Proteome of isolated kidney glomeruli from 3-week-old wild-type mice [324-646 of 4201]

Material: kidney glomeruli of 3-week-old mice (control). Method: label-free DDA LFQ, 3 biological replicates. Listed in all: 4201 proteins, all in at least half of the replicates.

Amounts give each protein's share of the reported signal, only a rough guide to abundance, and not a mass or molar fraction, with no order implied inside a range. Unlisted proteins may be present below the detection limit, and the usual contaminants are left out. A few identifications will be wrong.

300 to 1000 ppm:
Aadat [Q9WVM8]
Abcd3 [P55096]
Abhd14b [Q8VCR7]
Acaa1b [Q8VCH0]
Acad9 [Q8JZN5]
Acadsb [Q9DBL1]
Acss1 [Q99NB1]
Actr2 [P61161]
Adh5 [P28474]
Aifm1 [Q9Z0X1]
Ak3 [Q9WTP7]
Aldh9a1 [Q9JLJ2]
Anpep [P97449]
Anxa11 [P97384]
Ap2a1 [P17426]
Ap2m1 [P84091]
Apmap [Q9D7N9]
Arcn1 [Q5XJY5]
Arf1/Arf3 [P84078]
Arf5 [P84084]
Arhgap1 [Q5FWK3]
Arpc1b [Q9WV32]
Arpc4 [P59999]
Arpc5 [Q9CPW4]
Asl [Q91YI0]
Atp2b1 [G5E829]
Atp5mf [P56135]
Atp5mg [Q9CPQ8]
Atp5pd [Q9DCX2]
Atp6v0a4 [Q920R6]
Atp6v1b1 [Q91YH6]
Atp6v1c1 [Q9Z1G3]
Atp6v1e1 [P50518]
Atp6v1h [Q8BVE3]
Bcat2 [O35855]
Bdh1 [Q80XN0]
Blmh [Q8R016]
Bphl [Q8R164]
Bpnt1 [Q9Z0S1]
Bsg [P18572]
Capn2 [O08529]
Capza2 [P47754]
Cavin2 [Q63918]
Cct5 [P80316]
Cct6a [P80317]
Cct7 [P80313]
Cd2ap [Q9JLQ0]
Chchd3 [Q9CRB9]
Chdh [Q8BJ64]
Cisd1 [Q91WS0]
Ckap4 [Q8BMK4]
Ckmt1 [P30275]
Clic1 [Q9Z1Q5]
Col1a1 [P11087]
Col1a2 [Q01149]
Col4a1 [P02463]
Col4a3 [Q9QZS0]
Col4a5 [F7CK55]
Col6a1 [Q04857]
Col6a2 [Q02788]
Copb1 [Q9JIF7]
Copb2 [O55029]
Copg1 [Q9QZE5]
Coro1c [Q9WUM4]
Cox5b [P19536]
Cox6c [Q9CPQ1]
Cpne3 [Q8BT60]
Cpt2 [P52825]
Crip2 [Q9DCT8]
Cryl1 [Q99KP3]
Cse1l [Q9ERK4]
Ctnnd1 [P30999]
Cttn [Q60598]
Cubn [Q9JLB4]
Cyb5a [P56395]
Cyfip1 [Q7TMB8]
Cyp2j5 [O54749]
Dars1 [Q922B2]
Dbt [P53395]
Dctn1 [O08788]
Ddost [O54734]
Ddx1 [Q91VR5]
Ddx3y [Q62095]
Decr1 [Q9CQ62]
Des [P31001]
Dhrs4 [Q99LB2]
Dnm2 [P39054]
Dstn [Q9R0P5]
Dynll1 [P63168]
Dysf [Q9ESD7]
Ech1 [O35459]
Echs1 [Q8BH95]
Eci1 [P42125]
Eea1 [Q8BL66]
Ehd2 [Q8BH64]
Ehd4 [Q9EQP2]
Eif2s3x [Q9Z0N1]
Eif3a [P23116]
Eif4a3 [Q91VC3]
Epb41l2 [O70318]
Eprs1 [Q8CGC7]
Erlin2 [Q8BFZ9]
Erp44 [Q9D1Q6]
Exoc3l2 [D3YUP5]
Fabp3 [P11404]
Fbln5 [Q9WVH9]
Fhl2 [O70433]
Fmo1 [P50285]
Fus [P56959]
Fxyd2 [Q04646]
Gatm [Q9D964]
Gcn1 [E9PVA8]
Gk [B1ASZ3]
Glg1 [Q61543]
Glod4 [Q9CPV4]
Gpd1 [P13707]
Gpx1 [P11352]
Gstm1 [P10649]
Hdgf [P51859]
Hdlbp [Q8VDJ3]
Hip1 [Q8VD75]
Hip1r [Q9JKY5]
Hmgb2 [P30681]
Hmgn2 [P09602]
Hnrnpa0 [Q9CX86]
Hnrnpd [Q60668]
Hnrnph1 [O35737]
Hnrnpl [Q8R081]
Hnrnpr [Q8VHM5]
Hnrnpul2 [Q00PI9]
Hspa1b [P17879]
Idh3b [Q91VA7]
Idh3g [P70404]
Itga1 [Q3V3R4]
Itpr1 [P11881]
Kif5b [Q61768]
Kpnb1 [P70168]
Lamb1 [P02469]
Lasp1 [Q61792]
Letm1 [Q9Z2I0]
Lims1 [E9QP62]
Lman1 [Q9D0F3]
Lmnb2 [P21619]
Lmo7 [E9PYF4]
Lonp1 [Q8CGK3]
Lrba [Q9ESE1]
Lrpap1 [P55302]
Macroh2a2 [Q8CCK0]
Magi2 [Q9WVQ1]
Map4 [P27546]
Mapt [P10637]
Matr3 [Q8K310]
Mccc1 [Q99MR8]
Mme [Q61391]
Mtarc2 [Q922Q1]
Myo18a [Q9JMH9]
Myo1e [E9Q634]
Myof [Q69ZN7]
Nampt [Q99KQ4]
Nckap1 [P28660]
Ndrg1 [Q62433]
Ndufa10 [Q99LC3]
Ndufa13 [Q9ERS2]
Ndufa4 [Q62425]
Ndufa6 [Q9CQZ5]
Ndufa9 [Q9DC69]
Ndufb10 [Q9DCS9]
Ndufb5 [Q9CQH3]
Ndufs3 [Q9DCT2]
Ndufs4 [Q9CXZ1]
Ndufs5 [Q99LY9]
Ndufs7 [Q9DC70]
Nebl [Q9DC07]
Niban2 [Q8R1F1]
Nipsnap2 [O55126]
Nt5e [Q61503]
Nucb1 [Q02819]
Opa1 [P58281]
Pabpc1 [P29341]
Pacsin2 [Q9WVE8]
Pah [P16331]
Paics [Q9DCL9]
Pard3b [Q9CSB4]
Pcbd1 [P61458]
Pcbp1 [P60335]
Pck1 [Q9Z2V4]
Pdcd6ip [Q9WU78]
Pebp1 [P70296]
Pgam1 [Q9DBJ1]
Pgd [Q9DCD0]
Pgm1 [Q9D0F9]
Picalm [Q7M6Y3]
Plxnb2 [B2RXS4]
Ppp1ca [P62137]
Prdx3 [P20108]
Prdx6 [O08709]
Prkcsh [O08795]
Prpf8 [Q99PV0]
Psmd1 [Q3TXS7]
Psmd2 [Q8VDM4]
Psme1 [P97371]
Pygm [Q9WUB3]
Q91V76 Ester hydrolase C11orf54 homolog
Rab10 [P61027]
Rab14 [Q91V41]
Rab6a [P35279]
Rab7a [P51150]
Rac1/Rac3 [P63001]
Rack1 [P68040]
Rap1b [Q99JI6]
Rbmx [Q9WV02]
Rhpn1 [Q61085]
Rida [P52760]
Rnh1 [Q91VI7]
Rpl10a [P53026]
Rpl11 [Q9CXW4]
Rpl12 [P35979]
Rpl15 [Q9CZM2]
Rpl18 [P35980]
Rpl21 [O09167]
Rpl22 [P67984]
Rpl23 [P62830]
Rpl23a [P62751]
Rpl26 [P61255]
Rpl27 [P61358]
Rpl28 [P41105]
Rpl30 [P62889]
Rpl31 [P62900]
Rpl35a [O55142]
Rpl5 [P47962]
Rpn2 [Q9DBG6]
Rps11 [P62281]
Rps13 [P62301]
Rps14 [P62264]
Rps19 [Q9CZX8]
Rps2 [P25444]
Rps20 [P60867]
Rps23 [P62267]
Rps25 [P62852]
Rps6 [P62754]
Rps7 [P62082]
Rps8 [P62242]
Rras [P10833]
Rsu1 [Q01730]
Sacm1l [Q9EP69]
Samm50 [Q8BGH2]
Scp2 [P32020]
Sec31a [Q3UPL0]
Sec61a1 [P61620]
Sepsecs [Q6P6M7]
Septin2 [P42208]
Serbp1 [Q9CY58]
Serpinb6 [Q60854]
Set [Q9EQU5]
Sf3b1 [Q99NB9]
Sfn [O70456]
Shmt2 [Q9CZN7]
Slc25a10 [Q9QZD8]
Slc25a13 [Q9QXX4]
Slc3a2 [P10852]
Slc4a4 [O88343]
Snd1 [Q78PY7]
Snrnp200 [Q6P4T2]
Sorbs2 [B2RXQ9]
Sri [Q6P069]
Srsf1 [Q6PDM2]
Ssb [P32067]
Stip1 [Q60864]
Stt3a [P46978]
Synpo [Q8CC35]
Tagln2 [Q9WVA4]
Tardbp [Q921F2]
Tcp1 [P11983]
Tkfc [Q8VC30]
Tmod3 [Q9JHJ0]
Tmpo [Q61033]
Tns1 [E9Q0S6]
Tns2 [Q8CGB6]
Tns3 [Q5SSZ5]
Top2b [Q64511]
Tpr [F6ZDS4]
Trap1 [Q9CQN1]
Tubb2b [Q9CWF2]
Uggt1 [Q6P5E4]
Ugt1a2 [P70691]
Ugt1a7 [Q6ZQM8]
Ugt3a2 [Q8JZZ0]
Uqcr10 [Q8R1I1]
Uqcrb [Q9D855]
Uqcrh [P99028]
Usp5 [P56399]
Vdac3 [Q60931]
Vil1 [Q62468]
Vps35 [Q9EQH3]
Vwa8 [Q8CC88]
Ybx1 [P62960]
Ywhah [P68510]

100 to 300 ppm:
Anxa7 [Q07076]
Calu [O35887]
Chd4 [Q6PDQ2]
Ckb [Q04447]
Cndp2 [Q9D1A2]
Coro1b [Q9WUM3]
Ctnnb1 [Q02248]
Ddb1 [Q3U1J4]
Ehd1 [Q9WVK4]
Fkbp4 [P30416]
Gna11 [P21278]
Gpd2 [Q64521]
Gstp1/Gstp2 [P19157]
Hao2 [Q9NYQ2]
Hnrnpc [Q9Z204]
Itga6 [Q61739]
Jup [Q02257]
Mmut [P16332]
Park7 [Q99LX0]
Psma1 [Q9R1P4]
Ptpro [E9Q612]
Rpl10/Rpl10l [Q6ZWV3]
Rpl14 [Q9CR57]
Rpl17 [Q9CPR4]
Rtn4 [Q99P72]
Sf3b3 [Q921M3]